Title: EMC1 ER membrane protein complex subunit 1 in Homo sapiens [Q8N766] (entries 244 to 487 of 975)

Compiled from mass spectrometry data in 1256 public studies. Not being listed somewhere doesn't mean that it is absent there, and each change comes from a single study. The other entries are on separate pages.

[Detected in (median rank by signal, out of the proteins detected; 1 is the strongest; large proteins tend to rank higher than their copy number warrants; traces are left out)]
HEL cells [rank 1300 of 5500 (1 study)]
granulosa cells [rank 1100 of 4000 (4 studies, 700 to 1400)]
LN-229 cells [rank 920 of 2900 (1 study)]
HFFF-TERT fibroblasts (Homo sapiens with human cytomegalovirus) [rank 1300 of 5800 (1 study)]
dentate gyrus [rank 1200 of 4900 (1 study)]
lentoid bodies [rank 1600 of 8700 (1 study)]
HMy2.C1R cells [rank 1500 of 7700 (1 study)]
WaGa cells (Homo sapiens with Merkel cell polyomavirus) [rank 1100 of 4200 (1 study)]
pancreatic duct-like organoids [rank 1200 of 5200 (2 studies, 790 to 1700)]
A2780 cells [rank 1500 of 7300 (3 studies, 1400 to 2500)]
white matter [rank 1400 of 6900 (1 study)]
N/TERT keratinocytes [rank 1200 of 4700 (1 study)]
myoblasts [rank 1000 of 3400 (1 study)]
fibroblasts (Homo sapiens with Murine respirovirus) [rank 1500 of 7300 (1 study)]
pancreatic β-like cell spheroids [rank 850 of 2400 (1 study)]
blood platelets [rank 1100 of 3700 (2 studies, 1000 to 1100)]
Flp-In 293 cells [rank 1500 of 7700 (1 study)]
substantia nigra [rank 1200 of 5000 (2 studies, 1100 to 1400)]
A375 cells [rank 1400 of 6000 (13 studies, middle half 1300 to 1900)]
EOL-1 cells [rank 1400 of 5900 (1 study)]
NCI-H1650 cells [rank 1000 of 3300 (1 study)]
interventricular septum [rank 1300 of 5400 (1 study)]
HEK293T cells [rank 1300 of 5400 (44 studies, middle half 1100 to 1700)]
trophectoderm-like cells [rank 1700 of 8600 (1 study)]
A375R cells [rank 1300 of 5600 (1 study)]
BE(2)-C cells [rank 1500 of 7400 (1 study)]
H460 cells [rank 1200 of 4800 (2 studies, 990 to 1500)]
induced hepatocytes [rank 1400 of 5900 (1 study)]
SKM-1 cells [rank 1400 of 6000 (1 study)]
RPMI-8226 cells [rank 1400 of 6200 (2 studies, 1300 to 1600)]
RERF-LC-KJ cells [rank 1000 of 3300 (1 study)]
MelJuSo cells [rank 1300 of 5000 (2 studies)]
WPMY-1 cells [rank 1000 of 3100 (1 study)]
peripheral blood AML blasts [rank 1300 of 5500 (1 study)]
skin fibroblasts [rank 1100 of 3900 (8 studies, middle half 990 to 1600)]
NB1 cells [rank 1700 of 8300 (2 studies, 1600 to 1700)]
retinal pigment epithelium [rank 1500 of 7100 (1 study)]
iPSC-derived neurons [rank 1500 of 6800 (6 studies, 1000 to 2100)]
Merkel cell carcinoma xenograft tumor (Homo sapiens with Mus musculus) [rank 1900 of 11000 (1 study)]
macrophages [rank 1100 of 3600 (2 studies, 910 to 1300)]
KG-1a cells [rank 1400 of 6000 (1 study)]
pancreatic stellate cells [rank 1200 of 4200 (1 study)]
HUVEC [rank 1500 of 6300 (6 studies, 410 to 2200)]
RC-K8 cells [rank 1600 of 7800 (1 study)]
KM12L4a cells [rank 1400 of 5600 (1 study)]
trophoblast stem cells [rank 1300 of 5200 (2 studies, 1200 to 1500)]
LX-2 cells [rank 1600 of 7300 (2 studies, 680 to 2500)]
K562 cells [rank 1500 of 6200 (20 studies, middle half 1100 to 1900)]
HFF-1 cells [rank 1300 of 4700 (4 studies, 910 to 1800)]
umbilical vein endothelial cells [rank 1400 of 5600 (4 studies, 1200 to 1600)]
KMS-34 cells [rank 1300 of 4700 (1 study)]
MDA-MB-231 cells [rank 1300 of 4700 (33 studies, middle half 1000 to 1800)]
NT2 cells [rank 1500 of 6100 (2 studies, 1300 to 1600)]
AGS cells [rank 1400 of 5300 (3 studies, 1100 to 1600)]
OVCAR-8 cells [rank 1500 of 6300 (2 studies, 1000 to 2000)]
CD4+ CAR-T cells [rank 1300 of 5100 (1 study)]
midbrain organoids [rank 1500 of 6300 (1 study)]
dermal lymphatic endothelial cells [rank 1300 of 4600 (1 study)]
skeletal muscle myotubes [rank 1100 of 3400 (2 studies, 610 to 1600)]
pericytes (Homo sapiens with Human immunodeficiency virus 1 with Severe acute respiratory syndrome coronavirus 2) [rank 1500 of 6500 (1 study)]
iPSC-derived microglia [rank 1500 of 6500 (3 studies, 1400 to 2300)]
MEG-01 cells [rank 1600 of 7300 (2 studies, 1200 to 2000)]
BJ-5ta cells [rank 1500 of 6400 (1 study)]
differentiated neural progenitor cells [rank 1500 of 5900 (1 study)]
iPSC-derived dopaminergic neurons [rank 1800 of 8800 (1 study)]
muscle-tendon tissue [rank 1000 of 3000 (1 study)]
iPSC-derived astrocytes (Homo sapiens with JC polyomavirus) [rank 1700 of 7600 (1 study)]
MO3.13 cells [rank 930 of 2400 (2 studies, 920 to 950)]
monocyte-derived macrophages [rank 1200 of 4300 (9 studies, middle half 970 to 1700)]
SET-2 cells [rank 1500 of 5900 (1 study)]
H4 neuroglioma cells [rank 1100 of 3500 (1 study)]
CaOV3 cells [rank 1400 of 5000 (1 study)]
PNT1A cells [rank 1400 of 5300 (1 study)]
thoracic aorta [rank 1600 of 6800 (1 study)]
SCC-25 cells [rank 1100 of 3300 (1 study)]
OCI-AML5 cells [rank 1500 of 5900 (1 study)]
bone marrow mesenchymal stromal cells [rank 1300 of 4800 (2 studies)]
TT cells [rank 1700 of 8100 (1 study)]
TEX cells [rank 1600 of 6800 (1 study)]
CuFi-5 cells [rank 1200 of 3700 (1 study)]
OPM-2 cells [rank 1700 of 8100 (1 study)]
meibomian gland carcinoma cells [rank 1200 of 3800 (1 study)]
iPSC-derived astrocytes [rank 1600 of 6800 (4 studies, 710 to 2000)]
CD8+ CAR-T cells [rank 1500 of 6400 (1 study)]
iPSC-derived myoblasts [rank 1500 of 5700 (1 study)]
LPS141 cells [rank 1600 of 6600 (1 study)]
HPNE cells [rank 1400 of 4900 (1 study)]
HT-29 cells [rank 1700 of 7500 (5 studies, 730 to 2500)]
medulloblastoma [rank 1700 of 7700 (2 studies, 1500 to 1900)]
DKFZ-BT40 cells [rank 1500 of 5600 (1 study)]
colon goblet cells [rank 1600 of 6800 (1 study)]
RS4;11 cells [rank 1500 of 5800 (1 study)]
peripheral blood leukemia cells [rank 1500 of 5600 (3 studies, 1200 to 1500)]
pericytes (Homo sapiens with Severe acute respiratory syndrome coronavirus 2) [rank 1600 of 6500 (1 study)]
Ewing sarcoma xenograft tumors (Homo sapiens with Mus musculus) [rank 1500 of 5600 (1 study)]
epidermal keratinocytes [rank 1100 of 3400 (2 studies, 420 to 1900)]
MUTZ-3 cells [rank 1300 of 4200 (1 study)]
ME-1 cells [rank 1500 of 5800 (1 study)]
HaCaT cells [rank 1500 of 5800 (5 studies, 1300 to 2100)]
ovarian tumor [rank 1700 of 7300 (3 studies, 1500 to 1700)]
A431 cells [rank 1800 of 7900 (3 studies, 1100 to 2600)]
T2 cells [rank 1400 of 4700 (1 study)]
LP-1 cells [rank 1800 of 8100 (1 study)]
adipocytes [rank 1200 of 3700 (2 studies, 460 to 2000)]
bronchial epithelial cells (Homo sapiens with Severe acute respiratory syndrome-related coronavirus) [rank 1500 of 5400 (1 study)]
MOLT-4 cells [rank 1500 of 5600 (2 studies, 1400 to 1500)]
NCH82 cells [rank 1000 of 2600 (1 study)]
H1299 cells [rank 1700 of 7300 (3 studies, 1400 to 1700)]
MOLM-13 cells [rank 1400 of 4800 (4 studies, 1300 to 1700)]
neural stem cells [rank 1800 of 8400 (2 studies, 1400 to 2300)]
NIH:OVCAR-3 cells [rank 1400 of 4900 (1 study)]
pleura [rank 1500 of 5500 (1 study)]
THP-1 macrophages [rank 1400 of 4800 (8 studies, middle half 910 to 1700)]
OCI-Ly1 cells [rank 1800 of 7900 (1 study)]
ARPE-19 cells [rank 1600 of 6600 (2 studies, 1200 to 2100)]
AMO-1 cells [rank 1500 of 5300 (1 study)]
HBEC3-KT cells [rank 1400 of 4600 (1 study)]
ES-2 cells [rank 1400 of 4800 (1 study)]
SH-SY5Y cells [rank 1800 of 7500 (13 studies, middle half 1400 to 1900)]
RKO cells [rank 1500 of 5200 (9 studies, middle half 1200 to 1700)]
bronchial epithelial cells (Homo sapiens with Severe acute respiratory syndrome coronavirus 2) [rank 1500 of 5400 (1 study)]
AML blasts [rank 1600 of 5800 (2 studies, 1500 to 1600)]
embryoid bodies [rank 1700 of 7200 (1 study)]
BPH1 cells [rank 810 of 1600 (1 study)]
MCF10A cells [rank 1500 of 5600 (9 studies, middle half 1100 to 1700)]
metastatic pancreatic ductal adenocarcinoma tumor [rank 1700 of 7000 (1 study)]
OECM-1 cells [rank 1700 of 6700 (1 study)]
pluripotent stem cells [rank 1500 of 5600 (1 study)]
NCI-H2030 cells [rank 1500 of 5600 (2 studies, 1300 to 1700)]
IGROV1 cells [rank 1500 of 5200 (1 study)]
2102Ep cells [rank 1200 of 3200 (1 study)]
olfactory bulb [rank 1200 of 3300 (1 study)]
jejunal enteroids [rank 1700 of 6700 (1 study)]
heart left ventricle [rank 1500 of 5500 (3 studies, 1200 to 1700)]
MCF7 and T47D cells [rank 1800 of 7400 (1 study)]
iPSC-derived cortical neurons [rank 1500 of 5500 (2 studies, 1100 to 2000)]
MD55A3 cells [rank 1800 of 7700 (1 study)]
adrenal gland [rank 1700 of 6300 (3 studies, 1200 to 2400)]
HepG2 cells [rank 1600 of 5800 (21 studies, middle half 960 to 1800)]
Ishikawa cells [rank 1500 of 5400 (2 studies, 1500 to 1600)]
cardiac fibroblasts [rank 1200 of 3200 (2 studies, 1100 to 1300)]
monocyte-derived mature dendritic cells [rank 1300 of 3900 (1 study)]
LUHMES cells [rank 1500 of 4700 (2 studies, 1300 to 1700)]
urinary bladder [rank 1400 of 4600 (1 study)]
NB4 cells [rank 1500 of 4900 (2 studies, 1400 to 1600)]
testis [rank 1600 of 5700 (1 study)]
monocytes (Homo sapiens with Zika virus) [rank 1100 of 2800 (1 study)]
Huh1 cells [rank 1600 of 5900 (2 studies, 900 to 2400)]
RD cells (Homo sapiens with Enterovirus A71) [rank 1100 of 2600 (1 study)]
OVSAHO cells [rank 1500 of 5000 (1 study)]
H226 cells [rank 1200 of 3100 (1 study)]
colorectal cancer organoids [rank 1700 of 6200 (3 studies, 1400 to 2000)]
THP-1 cells [rank 1400 of 4400 (19 studies, middle half 1100 to 1700)]
A-498 cells [rank 1600 of 5300 (2 studies, 1300 to 1800)]
NT2-D1 cells [rank 1500 of 4800 (1 study)]
HSC-6 cells [rank 1200 of 3200 (1 study)]
microglia [rank 1800 of 7200 (1 study)]
pheochromocytoma cells [rank 1300 of 3600 (1 study)]
blood outgrowth endothelial cells [rank 2000 of 8300 (1 study)]
Ramos cells [rank 1600 of 5500 (4 studies, 1000 to 2500)]
Jurkat cells [rank 1800 of 6500 (13 studies, middle half 1400 to 2000)]
kidney cortex [rank 1500 of 4600 (2 studies, 960 to 2000)]
colorectal adenoma [rank 1600 of 5200 (2 studies, 1400 to 1800)]
MV4-11 cells [rank 1700 of 6300 (6 studies, 1500 to 2500)]
olfactory mucosa [rank 1300 of 3300 (1 study)]
A1847 cells [rank 1500 of 4400 (1 study)]
iPSC-derived cardiomyocytes [rank 1500 of 4600 (8 studies, middle half 1200 to 1700)]
mature monocyte-derived dendritic cells [rank 1400 of 3800 (1 study)]
786-O cells [rank 1000 of 2200 (1 study)]
AsPC-1 cells [rank 1600 of 5300 (2 studies, 1300 to 1900)]
OCI-AML2 cells [rank 1600 of 5200 (2 studies, 1500 to 1700)]
OE19 cells [rank 1300 of 3200 (1 study)]
coronary artery smooth muscle cells [rank 1300 of 3600 (2 studies, 1300 to 1400)]
synovial fibroblasts [rank 1700 of 6000 (1 study)]
pancreatic tumor [rank 2000 of 8200 (2 studies, 1600 to 2400)]
iPSC-derived neuronal cells [rank 2000 of 7600 (1 study)]
left atrium [rank 1600 of 5300 (1 study)]
UMRC-2 cells [rank 1100 of 2400 (1 study)]
platelets [rank 1300 of 3500 (5 studies, 710 to 2000)]
SK-MEL-2 cells [rank 1800 of 6600 (1 study)]
breast tumor [rank 1400 of 4100 (5 studies, 1300 to 2200)]
DLD-1 cells [rank 1500 of 4200 (8 studies, middle half 1100 to 1800)]
DU145 cells [rank 1800 of 6200 (2 studies, 1400 to 2100)]
HFFF2 cells [rank 1900 of 6700 (1 study)]
CHLA-266 cells [rank 1200 of 2700 (1 study)]
PeTa cells [rank 1400 of 3700 (1 study)]
KM12 cells [rank 1700 of 5500 (2 studies, 780 to 2600)]
peripheral blood mononuclear cells [rank 1800 of 6100 (4 studies, 1100 to 2900)]
articular chondrocytes [rank 1900 of 7200 (1 study)]
cytotrophoblast progenitor cells [rank 1200 of 2900 (1 study)]
CHME3 cells [rank 1400 of 3800 (1 study)]
SK-OV-3 cells [rank 1600 of 4800 (3 studies, 1400 to 1700)]
patient-derived tumoroids [rank 1900 of 6600 (1 study)]
THP-1 cells (Homo sapiens with Mycobacterium marinum) [rank 1300 of 3100 (1 study)]
synovial membrane [rank 1900 of 7000 (1 study)]
cardiac microtissue [rank 1300 of 3300 (1 study)]
kidney [rank 1400 of 3900 (5 studies, 1200 to 2200)]
perirhinal cortex [rank 1600 of 4900 (1 study)]
SW480 cells [rank 1900 of 6900 (7 studies, 970 to 3100)]
brain [rank 1600 of 4900 (4 studies, 1200 to 2300)]
VCaP cells [rank 1800 of 6300 (2 studies, 1700 to 1900)]
NCI-H838 cells [rank 1300 of 3100 (1 study)]
bronchial epithelial cells [rank 1600 of 4600 (2 studies, 1500 to 1600)]
RPE1 cells [rank 1400 of 3800 (4 studies, 810 to 1700)]
maternal-fetal contact region [rank 810 of 1200 (1 study)]
myocardium [rank 1200 of 2800 (1 study)]
ChiPS4 cells [rank 1400 of 3900 (1 study)]
prostate cancer organoids [rank 2000 of 7100 (1 study)]
liver endothelial cells [rank 2100 of 8400 (1 study)]
podocytes [rank 1200 of 2700 (2 studies, 960 to 1500)]
cardiac endothelial cells [rank 2100 of 8400 (1 study)]
Capan-2 cells [rank 1600 of 4900 (1 study)]
left ventricle myocardium [rank 1200 of 2700 (2 studies, 1000 to 1500)]
HCT116 cells [rank 1800 of 5700 (28 studies, middle half 1500 to 2100)]
esophagus [rank 1400 of 3400 (5 studies, 500 to 2400)]
SK-N-SH cells (Homo sapiens with Japanese encephalitis virus) [rank 1300 of 3200 (1 study)]
liver spheroids [rank 1800 of 5900 (1 study)]
iPSC-derived podocytes [rank 1400 of 3400 (1 study)]
HPAF-II cells [rank 1200 of 2700 (3 studies, 1200 to 1600)]
thyroid gland [rank 1500 of 4100 (2 studies, 1200 to 1800)]
Kasumi-1 cells [rank 1700 of 5200 (2 studies, 1400 to 2000)]
MDA-MB-415 cells [rank 1500 of 4000 (1 study)]
SW620 cells [rank 2000 of 6700 (4 studies, 1400 to 3000)]
HFE cells [rank 980 of 1700 (1 study)]
iPSC-derived cardiomyocyte differentiation culture [rank 1600 of 4400 (1 study)]
SK-N-BE(2) cells (Homo sapiens with Human alphaherpesvirus 3) [rank 1800 of 5600 (1 study)]
AML cells [rank 1800 of 5800 (4 studies, 920 to 3100)]
HEL92.1.7 cells [rank 1800 of 5800 (1 study)]
kidney tubulointerstitium [rank 2000 of 6800 (1 study)]
cerebral cortex [rank 1800 of 5500 (5 studies, 1700 to 2800)]
22Rv1 cells [rank 1800 of 5600 (6 studies, 1500 to 2500)]
skin organoid epidermis [rank 2000 of 7100 (1 study)]
monocyte-derived mature dendritic cells (Homo sapiens with Human alphaherpesvirus 1) [rank 1500 of 3900 (1 study)]
brain endothelial cells [rank 2200 of 8500 (1 study)]
endothelial colony forming cells [rank 2200 of 8300 (1 study)]
skeletal muscle [rank 1600 of 4200 (5 studies, 840 to 2600)]
hepatocyte-like cells [rank 1400 of 3300 (1 study)]
jejunal enterocytes [rank 1900 of 6200 (1 study)]
HCC1937 cells [rank 1600 of 4100 (1 study)]
coronary artery endothelial cells [rank 1400 of 3100 (3 studies, 990 to 1400)]
transplanted colon organoids [rank 1700 of 4700 (1 study)]
T47D cells [rank 1500 of 3800 (7 studies, 430 to 1800)]
SK-N-BE(2) cells [rank 2000 of 6600 (2 studies, 1700 to 2300)]
JSQ-3 cells [rank 1400 of 3300 (1 study)]